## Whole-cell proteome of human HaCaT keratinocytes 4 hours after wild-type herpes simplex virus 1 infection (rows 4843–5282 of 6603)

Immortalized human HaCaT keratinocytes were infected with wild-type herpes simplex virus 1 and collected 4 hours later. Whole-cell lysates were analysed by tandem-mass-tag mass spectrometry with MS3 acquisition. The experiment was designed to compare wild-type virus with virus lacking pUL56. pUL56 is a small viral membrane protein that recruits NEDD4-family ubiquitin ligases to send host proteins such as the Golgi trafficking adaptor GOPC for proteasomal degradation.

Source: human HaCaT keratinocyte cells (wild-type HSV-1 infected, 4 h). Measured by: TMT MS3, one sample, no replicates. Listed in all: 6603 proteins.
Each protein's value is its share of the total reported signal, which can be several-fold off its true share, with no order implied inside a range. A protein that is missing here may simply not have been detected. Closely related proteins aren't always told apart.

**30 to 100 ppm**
Protein AATF (AATF)
ATP-binding cassette sub-family C member 3 (ABCC3)
Lysosomal acid phosphatase (ACP2)
Zinc finger protein AEBP2 (AEBP2)
Arf-GAP domain and FG repeat-containing protein 2 (AGFG2)
Aldehyde dehydrogenase family 3 member B1 (ALDH3B1)
Ankyrin repeat domain-containing protein 50 (ANKRD50)
Ankyrin repeat domain-containing protein 54 (ANKRD54)
Anoctamin-6 (ANO6)
Apolipoprotein L6 (APOL6)
ADP-ribosylation factor 4 (ARF4)
Rho GTPase-activating protein 39 (ARHGAP39)
Rho GTPase-activating protein 45 (ARHGAP45)
ADP-ribosylation factor-like protein 6-interacting protein 4 (ARL6IP4)
Armadillo repeat-containing protein 10 (ARMC10)
Abnormal spindle-like microcephaly-associated protein (ASPM)
BAG family molecular chaperone regulator 1 (BAG1)
Branched-chain-amino-acid aminotransferase, mitochondrial (BCAT2)
Bridge-like lipid transfer protein family member 3A (BLTP3A)
Complement C3 (C3)
UPF0461 protein C5orf24 (C5orf24)
Carnosine N-methyltransferase (CARNMT1)
Caspase-1 (CASP1)
3-oxoacyl-[acyl-carrier-protein] reductase (CBR4)
Mitochondrial potassium channel (CCDC51)
Centriolar coiled-coil protein of 110 kDa (CCP110)
CD320 antigen (CD320)
CD59 glycoprotein (CD59)
CD81 antigen (CD81)
CCAAT/enhancer-binding protein delta (CEBPD)
Ceramide synthase 2 (CERS2)
Charged multivesicular body protein 3 (CHMP3)
ATP-dependent Clp protease proteolytic subunit, mitochondrial (CLPP)
Metal transporter CNNM3 (CNNM3)
Coxsackievirus and adenovirus receptor (CXADR)
Cytochrome b5 reductase 4 (CYB5R4)
Cytochrome P450 20A1 (CYP20A1)
DENN domain-containing protein 10 (DENND10)
DENN domain-containing protein 3 (DENND3)
Dehydrogenase/reductase SDR family member 11 (DHRS11)
Dynein axonemal heavy chain 5 (DNAH5)
DnaJ homolog subfamily B member 14 (DNAJB14)
Diphthine methyl ester synthase (DPH5)
Dr1-associated corepressor (DRAP1)
Probable RNA-binding protein EIF1AD (EIF1AD)
Exosome complex component RRP41 (EXOSC4)
Protein FAM83F (FAM83F)
Fanconi anemia group E protein (FANCE)
Fibrosin-1-like protein (FBRSL1)
F-box/SPRY domain-containing protein 1 (FBXO45)
L-fucose kinase (FCSK)
Peptidyl-prolyl cis-trans isomerase FKBP14 (FKBP14)
Fibronectin (FN1)
Protein c-Fos (FOS)
Fos-related antigen 1 (FOSL1)
FERM domain-containing protein 4A (FRMD4A)
Frataxin, mitochondrial (FXN)
Gem-associated protein 6 (GEMIN6)
Beta-galactosidase-1-like protein 2 (GLB1L2)
Golgin subfamily A member 7 (GOLGA7)
G patch domain-containing protein 2 (GPATCH2)
Integral membrane protein GPR180 (GPR180)
5-taurinomethyluridine-[tRNA] synthase subunit GTPB3, mitochondrial (GTPBP3)
Putative GTP-binding protein 6 (GTPBP6)
Glycogenin-1 (GYG1)
Intracellular hyaluronan-binding protein 4 (HABP4)
HAUS augmin-like complex subunit 5 (HAUS5)
Histone deacetylase 4 (HDAC4)
HEAT repeat-containing protein 6 (HEATR6)
E3 ubiquitin-protein ligase HECTD3 (HECTD3)
E3 ISG15--protein ligase HERC5 (HERC5)
Biotin--protein ligase (HLCS)
High mobility group protein 20A (HMG20A)
Intraflagellar transport protein 88 homolog (IFT88)
SOSS complex subunit C (INIP)
Interferon regulatory factor 2 (IRF2)
KN motif and ankyrin repeat domain-containing protein 1 (KANK1)
KN motif and ankyrin repeat domain-containing protein 2 (KANK2)
Histone acetyltransferase KAT6A (KAT6A)
Krueppel-like factor 5 (KLF5)
Protein KTI12 homolog (KTI12)
Serine/threonine-protein kinase LATS1 (LATS1)
Leukocyte receptor cluster member 8 (LENG8)
Leucine-rich repeat and calponin homology domain-containing protein 1 (LRCH1)
Leucine-zipper-like transcriptional regulator 1 (LZTR1)
Microtubule-associated protein 2 (MAP2)
Mitogen-activated protein kinase kinase kinase 11 (MAP3K11)
Mitogen-activated protein kinase kinase kinase kinase 4 (MAP4K4)
MAP3K12-binding inhibitory protein 1 (MBIP)
Acyl-coenzyme A thioesterase MBLAC2 (MBLAC2)
Enoyl-[acyl-carrier-protein] reductase, mitochondrial (MECR)
Mediator of RNA polymerase II transcription subunit 14 (MED14)
Homeobox protein Meis2 (MEIS2)
Mitoguardin 2 (MIGA2)
Protein MIS12 homolog (MIS12)
DNA mismatch repair protein Mlh3 (MLH3)
M-phase phosphoprotein 6 (MPHOSPH6)
Myelin protein zero-like protein 1 (MPZL1)
Large ribosomal subunit protein bL32m (MRPL32)
Large ribosomal subunit protein mL38 (MRPL38)
Metallothionein-1A (MT1A)
Myotubularin (MTM1)
Mitochondrial nucleoid-associated protein 1 (MTNAP1)
Adaptin ear-binding coat-associated protein 1 (NECAP1)
Peptide-N(4)-(N-acetyl-beta-glucosaminyl)asparagine amidase (NGLY1)
Actin remodeling regulator NHS (NHS)
Cytosolic Fe-S cluster assembly factor NUBP1 (NUBP1)
Cytosolic Fe-S cluster assembly factor NUBP2 (NUBP2)
NudC domain-containing protein 2 (NUDCD2)
ADP-ribose glycohydrolase OARD1 (OARD1)
Metalloendopeptidase OMA1, mitochondrial (OMA1)
Oxysterol-binding protein-related protein 5 (OSBPL5)
Esterase OVCA2 (OVCA2)
Polyadenylate-binding protein-interacting protein 2 (PAIP2)
Protein mono-ADP-ribosyltransferase PARP12 (PARP12)
Polycomb group RING finger protein 2 (PCGF2)
Histone lysine demethylase PHF8 (PHF8)
Type 1 phosphatidylinositol 4,5-bisphosphate 4-phosphatase (PIP4P1)
Urokinase-type plasminogen activator (PLAU)
DNA polymerase beta (POLB)
DNA-directed RNA polymerase II subunit RPB4 (POLR2D)
DNA-directed RNA polymerase III subunit RPC3 (POLR3C)
Protein phosphatase 1 regulatory subunit 14C (PPP1R14C)
Neurabin-2 (PPP1R9B)
Protein kinase C iota type (PRKCI)
Protein kinase C zeta type (PRKCZ)
Parathyroid hormone-related protein (PTHLH)
Receptor-type tyrosine-protein phosphatase F (PTPRF)
Geranylgeranyl transferase type-2 subunit beta (RABGGTB)
DNA endonuclease RBBP8 (RBBP8)
Rabenosyn-5 (RBSN)
Transcription factor RelB (RELB)
RAB7A-interacting MON1-CCZ1 complex subunit 1 (RIMOC1)
Ribosomal oxygenase 1 (RIOX1)
RecQ-mediated genome instability protein 2 (RMI2)
Rho-related GTP-binding protein RhoE (RND3)
RING finger protein 175 (RNF175)
E3 ubiquitin-protein ligase RING2 (RNF2)
RNA polymerase I-specific transcription initiation factor RRN3 (RRN3)
SAYSvFN domain-containing protein 1 (SAYSD1)
Selenoprotein H (SELENOH)
Secretion-regulating guanine nucleotide exchange factor (SERGEF)
Sphingosine-1-phosphate phosphatase 1 (SGPP1)
Sharpin (SHARPIN)
Homeobox protein SIX4 (SIX4)
Mitochondrial 2-oxoglutarate/malate carrier protein (SLC25A11)
Protein-lysine N-trimethyltransferase SMYD5 (SMYD5)
Sorting nexin-27 (SNX27)
Sorting nexin-7 (SNX7)
Spatacsin (SPG11)
Serine/arginine-rich splicing factor 8 (SRSF8)
Syntaxin-16 (STX16)
Syntaxin-8 (STX8)
Small ubiquitin-related modifier 3 (SUMO3)
Threonine aspartase 1 (TASP1)
T-complex protein 11-like protein 1 (TCP11L1)
Tudor and KH domain-containing protein (TDRKH)
Telomerase protein component 1 (TEP1)
AP-4 complex accessory subunit Tepsin (TEPSIN)
Transcription factor AP-2 gamma (TFAP2C)
Mitochondrial import inner membrane translocase subunit Tim22 (TIMM22)
Transmembrane 9 superfamily member 1 (TM9SF1)
Tetraspanin-15 (TSPAN15)
Tetratricopeptide repeat protein 39B (TTC39B)
Ubiquitin-conjugating enzyme E2 E1 (UBE2E1)
Ubiquitin-conjugating enzyme E2 J1 (UBE2J1)
Ubiquitin/ISG15-conjugating enzyme E2 L6 (UBE2L6)
E3 ubiquitin-protein ligase E3D (UBE3D)
E3 ubiquitin-protein ligase UBR3 (UBR3)
Uridine-cytidine kinase 1 (UCK1)
Cytochrome b-c1 complex subunit 8 (UQCRQ)
Vitamin D3 receptor (VDR)
Vacuolar protein sorting-associated protein 8 homolog (VPS8)
Actin-binding protein WASF1 (WASF1)
WD repeat-containing protein 13 (WDR13)
WD repeat-containing protein 25 (WDR25)
WD repeat-containing protein 81 (WDR81)
NEDD4-like E3 ubiquitin-protein ligase WWP2 (WWP2)
Zinc finger protein 330 (ZNF330)
Zinc finger protein 385A (ZNF385A)
Zinc finger protein 593 (ZNF593)

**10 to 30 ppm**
Mitochondrial potassium channel ATP-binding subunit (ABCB8)
BRCA1-A complex subunit Abraxas 1 (ABRAXAS1)
Activator of basal transcription 1 (ABT1)
Acyl-coenzyme A thioesterase 13 (ACOT13)
Actin-related protein 8 (ACTR8)
Adhesion G protein-coupled receptor E2 (ADGRE2)
Aldo-keto reductase family 1 member C2 (AKR1C2)
Chitobiosyldiphosphodolichol beta-mannosyltransferase (ALG1)
Probable RNA/DNA demethylase ALKBH6 (ALKBH6)
E3 ubiquitin-protein ligase AMFR (AMFR)
Ankyrin repeat domain-containing protein 22 (ANKRD22)
AP-5 complex subunit mu-1 (AP5M1)
DNA-(apurinic or apyrimidinic site) endonuclease 2 (APEX2)
Cotranscriptional regulator ARB2A (ARB2A)
Rho guanine nucleotide exchange factor 4 (ARHGEF4)
ADP-ribosylation factor-like protein 13B (ARL13B)
ADP-ribosylation factor-like protein 2-binding protein (ARL2BP)
Probable bifunctional dTTP/UTP pyrophosphatase/methyltransferase protein (ASMTL)
Beclin 1-associated autophagy-related key regulator (ATG14)
V-type proton ATPase subunit G 1 (ATP6V1G1)
Cell death regulator Aven (AVEN)
BRCA1-associated RING domain protein 1 (BARD1)
Mitochondrial chaperone BCS1 (BCS1L)
Baculoviral IAP repeat-containing protein 5 (BIRC5)
Biogenesis of lysosome-related organelles complex 1 subunit 3 (BLOC1S3)
Biogenesis of lysosome-related organelles complex 1 subunit 5 (BLOC1S5)
BUD13 homolog (BUD13)
UPF0711 protein C18orf21 (C18orf21)
C2 domain-containing protein 3 (C2CD3)
Caspase activity and apoptosis inhibitor 1 (CAAP1)
Calcineurin-binding protein cabin-1 (CABIN1)
CDK2-associated and cullin domain-containing protein 1 (CACUL1)
Caspase-6 (CASP6)
Vacuolar fusion protein CCZ1 homolog B (CCZ1B)
CD151 antigen (CD151)
CD99 antigen (CD99)
Cell adhesion molecule CEACAM20 (CEACAM20)
CCAAT/enhancer-binding protein alpha (CEBPA)
Major centromere autoantigen B (CENPB)
Centrosomal protein of 128 kDa (CEP128)
Centrin-3 (CETN3)
Cilia- and flagella-associated protein 298 (CFAP298)
CGG triplet repeat-binding protein 1 (CGGBP1)
Charged multivesicular body protein 6 (CHMP6)
CLK4-associating serine/arginine rich protein (CLASRP)
Lipid scramblase CLPTM1L (CLPTM1L)
CCR4-NOT transcription complex subunit 2 (CNOT2)
Protein canopy homolog 3 (CNPY3)
Cytochrome c oxidase assembly factor 4 homolog, mitochondrial (COA4)
Copine-7 (CPNE7)
Protein cramped-like (CRAMP1)
Cathepsin Z (CTSZ)
Cytochrome P450 2S1 (CYP2S1)
CXXC motif containing zinc binding protein (CZIB)
DCN1-like protein 4 (DCUN1D4)
DET1- and DDB1-associated protein 1 (DDA1)
DnaJ homolog subfamily A member 4 (DNAJA4)
DnaJ homolog subfamily B member 2 (DNAJB2)
DnaJ homolog subfamily C member 16 (DNAJC16)
5-hydroxymethyl-dUMP N-hydrolase (DNPH1)
UDP-N-acetylglucosamine--dolichyl-phosphate N-acetylglucosaminephosphotransferase (DPAGT1)
2-(3-amino-3-carboxypropyl)histidine synthase subunit 1 (DPH1)
2-(3-amino-3-carboxypropyl)histidine synthase subunit 2 (DPH2)
Dolichol-phosphate mannosyltransferase subunit 1 (DPM1)
Dual oxidase maturation factor 1 (DUOXA1)
Dual specificity protein phosphatase 12 (DUSP12)
Segment polarity protein dishevelled homolog DVL-3 (DVL3)
ER membrane protein complex subunit 2 (EMC2)
Enkurin domain-containing protein 1 (ENKD1)
DNA excision repair protein ERCC-1 (ERCC1)
Endoplasmic reticulum lectin 1 (ERLEC1)
N-acetyltransferase ESCO1 (ESCO1)
Exostosin-1 (EXT1)
Protein FAM210B, mitochondrial (FAM210B)
Probable fibrosin-1 (FBRS)
F-box only protein 21 (FBXO21)
Choline/ethanolamine transporter FLVCR1 (FLVCR1)
Forkhead box protein K2 (FOXK2)
Forkhead box protein O3 (FOXO3)
Fucose-1-phosphate guanylyltransferase (FPGT)
Tyrosine-protein kinase FRK (FRK)
Ganglioside-induced differentiation-associated protein 2 (GDAP2)
Gem-associated protein 7 (GEMIN7)
Flap endonuclease GEN homolog 1 (GEN1)
ADP-ribosylation factor-binding protein GGA2 (GGA2)
GRB10-interacting GYF protein 1 (GIGYF1)
Golgi phosphoprotein 3-like (GOLPH3L)
GPN-loop GTPase 1 (GPN1)
General transcription factor IIH subunit 1 (GTF2H1)
General transcription factor IIH subunit 3 (GTF2H3)
GDH/6PGL endoplasmic bifunctional protein (H6PD)
HAUS augmin-like complex subunit 2 (HAUS2)
Protein deacetylase HDAC6 (HDAC6)
Adenosine 5'-monophosphoramidase HINT3 (HINT3)
HLA class I histocompatibility antigen, C alpha chain (HLA-C)
Heat shock factor protein 1 (HSF1)
Hyccin (HYCC1)
Interferon regulatory factor 2-binding protein 2 (IRF2BP2)
Iron-sulfur cluster assembly 1 homolog, mitochondrial (ISCA1)
Protein jagunal homolog 1 (JAGN1)
Cysteine-rich protein 2-binding protein (KAT14)
Histone acetyltransferase KAT8 (KAT8)
Katanin p80 WD40 repeat-containing subunit B1 (KATNB1)
KATNB1-like protein 1 (KATNBL1)
BTB/POZ domain-containing protein KCTD15 (KCTD15)
BTB/POZ domain-containing protein KCTD5 (KCTD5)
Keratinocyte differentiation factor 1 (KDF1)
Uncharacterized protein KIAA2013 (KIAA2013)
Kelch-like protein 13 (KLHL13)
Histone-lysine N-methyltransferase 2B (KMT2B)
Krev interaction trapped protein 1 (KRIT1)
Neural cell adhesion molecule L1 (L1CAM)
Lethal(3)malignant brain tumor-like protein 3 (L3MBTL3)
Ragulator complex protein LAMTOR3 (LAMTOR3)
Lipid droplet assembly factor 1 (LDAF1)
Leukocyte receptor cluster member 1 (LENG1)
LETM1 domain-containing protein 1 (LETMD1)
Protein lin-37 homolog (LIN37)
G-protein coupled receptor-associated protein LMBRD2 (LMBRD2)
Latexin (LXN)
Acyl-protein thioesterase 1 (LYPLA1)
Lysosomal-trafficking regulator (LYST)
ADP-ribose glycohydrolase MACROD1 (MACROD1)
Transcription factor MafF (MAFF)
Mitogen-activated protein kinase kinase kinase 2 (MAP3K2)
Target of rapamycin complex 2 subunit MAPKAP1 (MAPKAP1)
Mediator of RNA polymerase II transcription subunit 23 (MED23)
Major facilitator superfamily domain-containing protein 6 (MFSD6)
Multiple inositol polyphosphate phosphatase 1 (MINPP1)
Protein Mis18-alpha (MIS18A)
Neprilysin (MME)
Matrix metalloproteinase-28 (MMP28)
MOB kinase activator 3A (MOB3A)
Molybdenum cofactor sulfurase (MOCOS)
Large ribosomal subunit protein uL23m (MRPL23)
Large ribosomal subunit protein bL34m (MRPL34)
Large ribosomal subunit protein mL42 (MRPL42)
Myocardin-related transcription factor A (MRTFA)
Male-specific lethal 1 homolog (MSL1)
Mitochondrial fission regulator 2 (MTFR2)
Unconventional myosin-XIX (MYO19)
N-alpha-acetyltransferase 40 (NAA40)
Beta-soluble NSF attachment protein (NAPB)
NADH dehydrogenase [ubiquinone] 1 alpha subcomplex subunit 13 (NDUFA13)
Nectin-2 (NECTIN2)
Nuclear factor 1 A-type (NFIA)
NOP protein chaperone 1 (NOPCHAP1)
Neurogenic locus notch homolog protein 1 (NOTCH1)
COUP transcription factor 2 (NR2F2)
Kinetochore-associated protein NSL1 homolog (NSL1)
Bis(5'-nucleosyl)-tetraphosphatase [asymmetrical] (NUDT2)
Palladin (PALLD)
Pterin-4-alpha-carbinolamine dehydratase (PCBD1)
Pleckstrin homology-like domain family A member 3 (PHLDA3)
Plakophilin-4 (PKP4)
Urokinase plasminogen activator surface receptor (PLAUR)
1-phosphatidylinositol 4,5-bisphosphate phosphodiesterase eta-1 (PLCH1)
Pleckstrin homology domain-containing family A member 2 (PLEKHA2)
Proteolipid protein 2 (PLP2)
Protein O-mannose kinase (POMK)
Serine/threonine-protein phosphatase 2A regulatory subunit B'' subunit alpha (PPP2R3A)
Peroxisome proliferator-activated receptor gamma coactivator-related protein 1 (PPRC1)
cAMP-dependent protein kinase catalytic subunit beta (PRKACB)
Pre-mRNA-splicing factor 38A (PRPF38A)
PWWP domain-containing protein 2A (PWWP2A)
Coiled-coil domain-containing protein R3HCC1L (R3HCC1L)
Ras-related protein Rab-20 (RAB20)
Ras-related protein Rab-25 (RAB25)
Rab-3A-interacting protein (RAB3IP)
Rab-like protein 3 (RABL3)
RAD51-associated protein 1 (RAD51AP1)
RAF proto-oncogene serine/threonine-protein kinase (RAF1)
Ras association domain-containing protein 7 (RASSF7)
Ribonucleoprotein PTB-binding 2 (RAVER2)
RNA-binding protein 42 (RBM42)
Roquin-2 (RC3H2)
RANBP2-like and GRIP domain-containing protein 5/6 (RGPD5)
Chaperone Ric-8B (RIC8B)
Zinc finger protein Rlf (RLF)
E3 ubiquitin-protein ligase RNF126 (RNF126)
E3 ubiquitin-protein ligase RNF31 (RNF31)
Putative RNA polymerase II subunit B1 CTD phosphatase RPAP2 (RPAP2)
X-linked retinitis pigmentosa GTPase regulator (RPGR)
Ribosomal RNA-processing protein 7 homolog A (RRP7A)
Protein Smaug homolog 1 (SAMD4A)
Syndecan-1 (SDC1)
Syntenin-1 (SDCBP)
Signal peptidase complex catalytic subunit SEC11A (SEC11A)
Sideroflexin-4 (SFXN4)
SH3 domain-binding protein 5-like (SH3BP5L)
Protein SHQ1 homolog (SHQ1)
Src kinase-associated phosphoprotein 2 (SKAP2)
Proton-coupled zinc antiporter SLC30A1 (SLC30A1)
Sodium-coupled neutral amino acid symporter 2 (SLC38A2)
Choline transporter-like protein 2 (SLC44A2)
Mothers against decapentaplegic homolog 4 (SMAD4)
U4/U6.U5 small nuclear ribonucleoprotein 27 kDa protein (SNRNP27)
U11/U12 small nuclear ribonucleoprotein 48 kDa protein (SNRNP48)
Transcription factor Sp2 (SP2)
Speckle-type POZ protein (SPOP)
Cornifin-B (SPRR1B)
Serine/arginine-rich splicing factor 10 (SRSF10)
Protein SSXT (SS18)
Microtubule nucleation factor SSNA1 (SSNA1)
Translocon-associated protein subunit alpha (SSR1)
Serine/threonine-protein kinase 11-interacting protein (STK11IP)
Extracellular sulfatase Sulf-2 (SULF2)
Histone-lysine N-methyltransferase SUV39H1 (SUV39H1)
Nesprin-1 (SYNE1)
Nesprin-3 (SYNE3)
Transcription initiation factor TFIID subunit 7 (TAF7)
Tapasin (TAPBP)
tRNA (guanosine(18)-2'-O)-methyltransferase TARBP1 (TARBP1)
Deoxyribonuclease TATDN3 (TATDN3)
Tax1-binding protein 3 (TAX1BP3)
Protein THEM6 (THEM6)
Mitochondrial import inner membrane translocase subunit Tim8 B (TIMM8B)
Calcium load-activated calcium channel (TMCO1)
Protein TMED8 (TMED8)
Mitochondrial import receptor subunit TOM7 homolog (TOMM7)
E3 ubiquitin ligase TRAF3IP2 (TRAF3IP2)
TNF receptor-associated factor 6 (TRAF6)
Trafficking protein particle complex subunit 4 (TRAPPC4)
Transcriptional-regulating factor 1 (TRERF1)
E3 ubiquitin-protein ligase TRIM11 (TRIM11)
E3 ubiquitin-protein ligase TRIM22 (TRIM22)
E3 ubiquitin-protein ligase TRIM37 (TRIM37)
Tripartite motif-containing protein 5 (TRIM5)
Pre-rRNA-processing protein TSR2 homolog (TSR2)
Tetratricopeptide repeat protein 5 (TTC5)
Alpha-tocopherol transfer protein-like (TTPAL)
S-adenosyl-L-methionine-dependent tRNA 4-demethylwyosine synthase TYW1 (TYW1)
Ubiquitin-conjugating enzyme E2 Q1 (UBE2Q1)
Ubiquitin-like protein 5 (UBL5)
Ubiquitin-like protein 7 (UBL7)
Ubinuclein-2 (UBN2)
Vesicle transport protein USE1 (USE1)
Upstream stimulatory factor 2 (USF2)
Ubiquitin carboxyl-terminal hydrolase 22 (USP22)
Ubiquitin carboxyl-terminal hydrolase 54 (USP54)
Vitamin K epoxide reductase complex subunit 1-like protein 1 (VKORC1L1)
Vacuolar ATPase assembly protein VMA12 (VMA12)
Intermembrane lipid transfer protein VPS13B (VPS13B)
Serine/threonine-protein kinase VRK3 (VRK3)
WD repeat-containing protein 35 (WDR35)
WD repeat-containing protein 41 (WDR41)
WD repeat domain phosphoinositide-interacting protein 3 (WDR45B)
WD repeat domain phosphoinositide-interacting protein 2 (WIPI2)
Protein Wnt-10a (WNT10A)
YEATS domain-containing protein 4 (YEATS4)
Splicing factor YJU2 (YJU2)
Zinc finger CCCH domain-containing protein 3 (ZC3H3)
mRNA decay activator protein ZFP36L1 (ZFP36L1)
E3 ubiquitin-protein ligase ZFP91 (ZFP91)
Zinc finger FYVE domain-containing protein 21 (ZFYVE21)
Zinc finger FYVE domain-containing protein 26 (ZFYVE26)
Zinc finger FYVE domain-containing protein 9 (ZFYVE9)
Zinc finger protein 148 (ZNF148)
Zinc finger protein 346 (ZNF346)